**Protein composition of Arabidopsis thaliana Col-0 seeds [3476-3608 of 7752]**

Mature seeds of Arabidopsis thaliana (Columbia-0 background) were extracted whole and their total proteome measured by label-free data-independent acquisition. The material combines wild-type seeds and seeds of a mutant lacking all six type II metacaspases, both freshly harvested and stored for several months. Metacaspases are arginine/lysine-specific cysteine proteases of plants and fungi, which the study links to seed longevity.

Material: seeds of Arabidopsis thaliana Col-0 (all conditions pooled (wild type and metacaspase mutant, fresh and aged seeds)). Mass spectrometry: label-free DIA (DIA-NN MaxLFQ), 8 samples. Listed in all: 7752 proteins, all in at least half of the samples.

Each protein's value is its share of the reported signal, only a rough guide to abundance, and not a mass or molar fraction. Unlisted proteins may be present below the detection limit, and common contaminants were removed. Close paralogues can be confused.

{"gene_name": "At5g35170", "description": "Adenylate kinase 5, chloroplastic", "abundance (ppm)": 16, "seen_in": "8/8"}
{"gene_name": "At3g21600", "description": "Senescence/dehydration-associated protein-like protein", "abundance (ppm)": 16, "seen_in": "8/8"}
{"gene_name": "At5g47840", "description": "Adenylate kinase 2, chloroplastic", "abundance (ppm)": 16, "seen_in": "8/8"}
{"gene_name": "At5g52370", "description": "28S ribosomal S34 protein", "abundance (ppm)": 16, "seen_in": "8/8"}
{"gene_name": "At5g17570", "description": "At5g17570", "abundance (ppm)": 16, "seen_in": "8/8"}
{"gene_name": "ECT5", "description": "YTH domain-containing family protein", "abundance (ppm)": 16, "seen_in": "8/8"}
{"gene_name": "At1g08050", "description": "T6D22.13", "abundance (ppm)": 16, "seen_in": "8/8"}
{"gene_name": "COV1", "description": "Protein CONTINUOUS VASCULAR RING 1", "abundance (ppm)": 16, "seen_in": "8/8"}
{"gene_name": "EPSIN1", "description": "Clathrin interactor EPSIN 1", "abundance (ppm)": 16, "seen_in": "8/8"}
{"gene_name": "CYP71", "description": "Peptidyl-prolyl cis-trans isomerase CYP71", "abundance (ppm)": 16, "seen_in": "8/8"}
{"gene_name": "NUB1", "description": "At2g12550", "abundance (ppm)": 16, "seen_in": "8/8"}
{"gene_name": "At2g04900", "description": "Transmembrane protein", "abundance (ppm)": 16, "seen_in": "8/8"}
{"gene_name": "STR10", "description": "Rhodanese-like domain-containing protein 10", "abundance (ppm)": 16, "seen_in": "8/8"}
{"gene_name": "BTZ2", "description": "CASC3/Barentsz eIF4AIII binding protein", "abundance (ppm)": 16, "seen_in": "8/8"}
{"gene_name": "PRA1A2", "description": "PRA1 family protein A2", "abundance (ppm)": 16, "seen_in": "8/8"}
{"gene_name": "FER3", "description": "Ferritin-3, chloroplastic", "abundance (ppm)": 16, "seen_in": "8/8"}
{"gene_name": "RNP1", "description": "Heterogeneous nuclear ribonucleoprotein 1", "abundance (ppm)": 16, "seen_in": "8/8"}
{"gene_name": "At4g11860", "description": "FAM63A-like protein (DUF544)", "abundance (ppm)": 16, "seen_in": "8/8"}
{"gene_name": "CDS4", "description": "Phosphatidate cytidylyltransferase 4, chloroplastic", "abundance (ppm)": 16, "seen_in": "8/8"}
{"gene_name": "At5g14285", "description": "TLC domain-containing protein At5g14285", "abundance (ppm)": 16, "seen_in": "8/8"}
{"gene_name": "At1g60690", "description": "Probable aldo-keto reductase 3", "abundance (ppm)": 16, "seen_in": "8/8"}
{"gene_name": "IMPL1", "description": "Phosphatase IMPL1, chloroplastic", "abundance (ppm)": 16, "seen_in": "8/8"}
{"gene_name": "At4g13730", "description": "Ypt/Rab-GAP domain of gyp1p superfamily protein", "abundance (ppm)": 16, "seen_in": "8/8"}
{"gene_name": "At2g32450", "description": "Uncharacterized TPR repeat-containing protein At2g32450", "abundance (ppm)": 16, "seen_in": "8/8"}
{"gene_name": "MFC16.18", "description": "Small nuclear ribonucleoprotein-associated protein", "abundance (ppm)": 16, "seen_in": "8/8"}
{"gene_name": "At5g19370", "description": "Rhodanese-like/PpiC domain-containing protein 12, chloroplastic", "abundance (ppm)": 16, "seen_in": "8/8"}
{"gene_name": "At4g22360", "description": "SWIB complex BAF60b domain-containing protein", "abundance (ppm)": 16, "seen_in": "8/8"}
{"gene_name": "T12C14_70", "description": "Heme binding protein", "abundance (ppm)": 16, "seen_in": "8/8"}
{"gene_name": "APK3", "description": "Adenylyl-sulfate kinase 3", "abundance (ppm)": 16, "seen_in": "8/8"}
{"gene_name": "PILS6", "description": "Protein PIN-LIKES 6", "abundance (ppm)": 16, "seen_in": "8/8"}
{"gene_name": "RFC2", "description": "Replication factor C subunit 2", "abundance (ppm)": 16, "seen_in": "8/8"}
{"gene_name": "At3g16230", "description": "Eukaryotic LigT", "abundance (ppm)": 16, "seen_in": "8/8"}
{"gene_name": "LTP8", "description": "Non-specific lipid-transfer protein 8", "abundance (ppm)": 16, "seen_in": "8/8"}
{"gene_name": "CYS1", "description": "Cysteine proteinase inhibitor 1", "abundance (ppm)": 16, "seen_in": "8/8"}
{"gene_name": "At1g48930", "description": "Endoglucanase 5", "abundance (ppm)": 16, "seen_in": "8/8"}
{"gene_name": "SYP132", "description": "Syntaxin-132", "abundance (ppm)": 16, "seen_in": "8/8"}
{"gene_name": "PME51", "description": "Probable pectinesterase/pectinesterase inhibitor 51", "abundance (ppm)": 16, "seen_in": "8/8"}
{"gene_name": "At2g26210", "description": "Ankyrin repeat family protein", "abundance (ppm)": 16, "seen_in": "8/8"}
{"gene_name": "SCD1", "description": "DENN domain and WD repeat-containing protein SCD1", "abundance (ppm)": 16, "seen_in": "8/8"}
{"gene_name": "At5g36290", "description": "GDT1-like protein 3", "abundance (ppm)": 16, "seen_in": "8/8"}
{"gene_name": "HMGB5", "description": "High mobility group B protein 5", "abundance (ppm)": 16, "seen_in": "8/8"}
{"gene_name": "FCLY", "description": "Farnesylcysteine lyase", "abundance (ppm)": 16, "seen_in": "8/8"}
{"gene_name": "BGLU8", "description": "Beta-glucosidase 8", "abundance (ppm)": 16, "seen_in": "8/8"}
{"gene_name": "KCS16", "description": "3-ketoacyl-CoA synthase 16", "abundance (ppm)": 16, "seen_in": "6/8"}
{"gene_name": "At1g05720", "description": "Selenoprotein F", "abundance (ppm)": 16, "seen_in": "8/8"}
{"gene_name": "At5g58110", "description": "AT5g58110/k21l19_90", "abundance (ppm)": 16, "seen_in": "8/8"}
{"gene_name": "C50", "description": "Chaperone protein dnaJ 50", "abundance (ppm)": 16, "seen_in": "8/8"}
{"gene_name": "DL3925W", "description": "60S ribosome subunit biogenesis protein NIP7 homolog", "abundance (ppm)": 16, "seen_in": "8/8"}
{"gene_name": "MIND1", "description": "Septum site-determining protein minD homolog, chloroplastic", "abundance (ppm)": 16, "seen_in": "8/8"}
{"gene_name": "At5g56900", "description": "Zinc finger CCCH domain-containing protein 64", "abundance (ppm)": 16, "seen_in": "8/8"}
{"gene_name": "TOM20-4", "description": "Mitochondrial import receptor subunit TOM20-4", "abundance (ppm)": 16, "seen_in": "8/8"}
{"gene_name": "G6PD1", "description": "Glucose-6-phosphate 1-dehydrogenase 1, chloroplastic", "abundance (ppm)": 16, "seen_in": "8/8"}
{"gene_name": "RABE1D", "description": "Ras-related protein RABE1d", "abundance (ppm)": 16, "seen_in": "8/8"}
{"gene_name": "MSL1", "description": "Mechanosensitive ion channel protein 1, mitochondrial", "abundance (ppm)": 16, "seen_in": "8/8"}
{"gene_name": "GCP2", "description": "Gamma-tubulin complex component 2", "abundance (ppm)": 16, "seen_in": "8/8"}
{"gene_name": "RH20", "description": "DEAD-box ATP-dependent RNA helicase 20", "abundance (ppm)": 16, "seen_in": "8/8"}
{"gene_name": "At1g60770", "description": "Large ribosomal subunit protein mL101 (rPPR4)", "abundance (ppm)": 16, "seen_in": "8/8"}
{"gene_name": "SNX2B", "description": "Sorting nexin 2B", "abundance (ppm)": 16, "seen_in": "8/8"}
{"gene_name": "ATTIM21L-2", "description": "At3g56430", "abundance (ppm)": 16, "seen_in": "8/8"}
{"gene_name": "At3g18410", "description": "NADH dehydrogenase [ubiquinone] 1 beta subcomplex subunit 10-B", "abundance (ppm)": 16, "seen_in": "8/8"}
{"gene_name": "At4g14360", "description": "Probable methyltransferase PMT3", "abundance (ppm)": 16, "seen_in": "8/8"}
{"gene_name": "SRG1", "description": "Protein SRG1", "abundance (ppm)": 15, "seen_in": "8/8"}
{"gene_name": "At3g19120", "description": "AT3g19120/MVI11_3", "abundance (ppm)": 15, "seen_in": "8/8"}
{"gene_name": "SPS3", "description": "Probable sucrose-phosphate synthase 3", "abundance (ppm)": 15, "seen_in": "8/8"}
{"gene_name": "At5g12410", "description": "At5g12410", "abundance (ppm)": 15, "seen_in": "8/8"}
{"gene_name": "At3g05625", "description": "At3g05625", "abundance (ppm)": 15, "seen_in": "8/8"}
{"gene_name": "At3g49470", "description": "Nascent polypeptide-associated complex subunit alpha-like protein 2", "abundance (ppm)": 15, "seen_in": "8/8"}
{"gene_name": "CP12-1", "description": "Calvin cycle protein CP12-1, chloroplastic", "abundance (ppm)": 15, "seen_in": "8/8"}
{"gene_name": "TPR10", "description": "Ankyrin repeat family protein", "abundance (ppm)": 15, "seen_in": "8/8"}
{"gene_name": "UP6", "description": "F17F16.6 protein", "abundance (ppm)": 15, "seen_in": "8/8"}
{"gene_name": "HDA19", "description": "Histone deacetylase 19", "abundance (ppm)": 15, "seen_in": "8/8"}
{"gene_name": "DSP4", "description": "Phosphoglucan phosphatase DSP4, chloroplastic", "abundance (ppm)": 15, "seen_in": "8/8"}
{"gene_name": "FBA4", "description": "Fructose-bisphosphate aldolase 4, cytosolic", "abundance (ppm)": 15, "seen_in": "8/8"}
{"gene_name": "PRA1F3", "description": "PRA1 family protein F3", "abundance (ppm)": 15, "seen_in": "8/8"}
{"gene_name": "VCL1", "description": "Protein VACUOLELESS1", "abundance (ppm)": 15, "seen_in": "8/8"}
{"gene_name": "At3g13160", "description": "Small ribosomal subunit protein mS79 (rPPR3b)", "abundance (ppm)": 15, "seen_in": "8/8"}
{"gene_name": "PFP-ALPHA1", "description": "Pyrophosphate--fructose 6-phosphate 1-phosphotransferase subunit alpha 1", "abundance (ppm)": 15, "seen_in": "8/8"}
{"gene_name": "P4H10", "description": "Probable prolyl 4-hydroxylase 10", "abundance (ppm)": 15, "seen_in": "8/8"}
{"gene_name": "UBC1", "description": "Ubiquitin-conjugating enzyme E2 1", "abundance (ppm)": 15, "seen_in": "8/8"}
{"gene_name": "MSI1", "description": "Histone-binding protein MSI1", "abundance (ppm)": 15, "seen_in": "8/8"}
{"gene_name": "At4g17085", "description": "Membrane lipoprotein", "abundance (ppm)": 15, "seen_in": "8/8"}
{"gene_name": "NIG", "description": "At4g13350", "abundance (ppm)": 15, "seen_in": "8/8"}
{"gene_name": "SYP61", "description": "Syntaxin-61", "abundance (ppm)": 15, "seen_in": "8/8"}
{"gene_name": "SYP32", "description": "Syntaxin-32", "abundance (ppm)": 15, "seen_in": "8/8"}
{"gene_name": "CHY1", "description": "3-hydroxyisobutyryl-CoA hydrolase 1", "abundance (ppm)": 15, "seen_in": "8/8"}
{"gene_name": "CRWN4", "description": "Protein CROWDED NUCLEI 4", "abundance (ppm)": 15, "seen_in": "8/8"}
{"gene_name": "TIC214", "description": "Protein TIC 214", "abundance (ppm)": 15, "seen_in": "8/8"}
{"gene_name": "AMC1", "description": "Metacaspase-1", "abundance (ppm)": 15, "seen_in": "8/8"}
{"gene_name": "VDE1", "description": "Violaxanthin de-epoxidase, chloroplastic", "abundance (ppm)": 15, "seen_in": "8/8"}
{"gene_name": "ABCB27", "description": "ABC transporter B family member 27", "abundance (ppm)": 15, "seen_in": "8/8"}
{"gene_name": "LCB1", "description": "Long chain base biosynthesis protein 1", "abundance (ppm)": 15, "seen_in": "8/8"}
{"gene_name": "WAP", "description": "WPP domain-associated protein", "abundance (ppm)": 15, "seen_in": "8/8"}
{"gene_name": "CID9", "description": "Polyadenylate-binding protein-interacting protein 9", "abundance (ppm)": 15, "seen_in": "8/8"}
{"gene_name": "CDC48E", "description": "Cell division control protein 48 homolog E", "abundance (ppm)": 15, "seen_in": "8/8"}
{"gene_name": "EMB2004", "description": "RNI-like superfamily protein", "abundance (ppm)": 15, "seen_in": "8/8"}
{"gene_name": "CBSCBSPB5/CBSCBSPB4", "description": "CBS domain-containing protein CBSCBSPB5", "abundance (ppm)": 15, "seen_in": "8/8"}
{"gene_name": "VPS53", "description": "Vacuolar protein sorting-associated protein 53 A", "abundance (ppm)": 15, "seen_in": "8/8"}
{"gene_name": "PMAT1", "description": "Phenolic glucoside malonyltransferase 1", "abundance (ppm)": 15, "seen_in": "8/8"}
{"gene_name": "AXR4", "description": "Protein AUXIN RESPONSE 4", "abundance (ppm)": 15, "seen_in": "8/8"}
{"gene_name": "NAPRT1", "description": "Nicotinate phosphoribosyltransferase 1", "abundance (ppm)": 15, "seen_in": "8/8"}
{"gene_name": "At2g28430", "description": "At2g28430/T1B3.5", "abundance (ppm)": 15, "seen_in": "8/8"}
{"gene_name": "AHL", "description": "3',5'-bisphosphate nucleotidase AHL", "abundance (ppm)": 15, "seen_in": "8/8"}
{"gene_name": "DXR", "description": "1-deoxy-D-xylulose 5-phosphate reductoisomerase, chloroplastic", "abundance (ppm)": 15, "seen_in": "8/8"}
{"gene_name": "PAWH2", "description": "Tryptophan RNA-binding attenuator protein-like protein", "abundance (ppm)": 15, "seen_in": "8/8"}
{"gene_name": "At3g59480", "description": "Probable fructokinase-4", "abundance (ppm)": 15, "seen_in": "8/8"}
{"gene_name": "At1g10580", "description": "Pre-mRNA-processing factor 17", "abundance (ppm)": 15, "seen_in": "8/8"}
{"gene_name": "UBP1B", "description": "Oligouridylate-binding protein 1B", "abundance (ppm)": 15, "seen_in": "8/8"}
{"gene_name": "At4g08350", "description": "Putative transcription elongation factor SPT5 homolog 1", "abundance (ppm)": 15, "seen_in": "8/8"}
{"gene_name": "HXK3", "description": "Hexokinase-3", "abundance (ppm)": 15, "seen_in": "8/8"}
{"gene_name": "At4g09150", "description": "T-complex protein 11", "abundance (ppm)": 15, "seen_in": "8/8"}
{"gene_name": "NASP", "description": "Tetratricopeptide repeat (TPR)-like superfamily protein", "abundance (ppm)": 15, "seen_in": "8/8"}
{"gene_name": "At1g09580", "description": "Transmembrane emp24 domain-containing protein p24delta3", "abundance (ppm)": 15, "seen_in": "8/8"}
{"gene_name": "SCPL48", "description": "Serine carboxypeptidase-like 48", "abundance (ppm)": 15, "seen_in": "8/8"}
{"gene_name": "ATFDB2", "description": "F-box protein (DUF295)", "abundance (ppm)": 15, "seen_in": "8/8"}
{"gene_name": "At1g43690", "description": "At1g43690/F2J6_4", "abundance (ppm)": 15, "seen_in": "8/8"}
{"gene_name": "At3g04200", "description": "Germin-like protein subfamily 1 member 6", "abundance (ppm)": 15, "seen_in": "8/8"}
{"gene_name": "CLPS3", "description": "Protein CLP1 homolog", "abundance (ppm)": 15, "seen_in": "8/8"}
{"gene_name": "MDA7.6", "description": "Vesicle transport protein", "abundance (ppm)": 15, "seen_in": "8/8"}
{"gene_name": "GCS1", "description": "Mannosyl-oligosaccharide glucosidase GCS1", "abundance (ppm)": 15, "seen_in": "8/8"}
{"gene_name": "TOL9", "description": "TOM1-like protein 9", "abundance (ppm)": 15, "seen_in": "8/8"}
{"gene_name": "EXO70D2", "description": "Exocyst subunit Exo70 family protein", "abundance (ppm)": 15, "seen_in": "8/8"}
{"gene_name": "ILL4", "description": "IAA-amino acid hydrolase ILR1-like 4", "abundance (ppm)": 15, "seen_in": "8/8"}
{"gene_name": "RPN1B", "description": "26S proteasome non-ATPase regulatory subunit 2 homolog B", "abundance (ppm)": 15, "seen_in": "8/8"}
{"gene_name": "KAT1", "description": "3-ketoacyl-CoA thiolase 1, peroxisomal", "abundance (ppm)": 15, "seen_in": "8/8"}
{"gene_name": "MCK7.28", "description": "E3 ubiquitin-protein ligase listerin", "abundance (ppm)": 15, "seen_in": "8/8"}
{"gene_name": "GSTU7", "description": "Glutathione S-transferase U7", "abundance (ppm)": 15, "seen_in": "8/8"}
{"gene_name": "TIM17-2", "description": "Mitochondrial import inner membrane translocase subunit TIM17-2", "abundance (ppm)": 15, "seen_in": "8/8"}
{"gene_name": "VCR", "description": "Varicose-related protein", "abundance (ppm)": 15, "seen_in": "8/8"}
{"gene_name": "CYTC-1", "description": "Cytochrome c-1", "abundance (ppm)": 15, "seen_in": "8/8"}
{"gene_name": "ISA3", "description": "Isoamylase 3, chloroplastic", "abundance (ppm)": 15, "seen_in": "8/8"}
{"gene_name": "At4g22285", "description": "Ubiquitin C-terminal hydrolases superfamily protein", "abundance (ppm)": 15, "seen_in": "8/8"}
{"gene_name": "LON2", "description": "Lon protease homolog 2, peroxisomal", "abundance (ppm)": 15, "seen_in": "8/8"}
{"gene_name": "AL2", "description": "PHD finger protein ALFIN-LIKE 2", "abundance (ppm)": 15, "seen_in": "8/8"}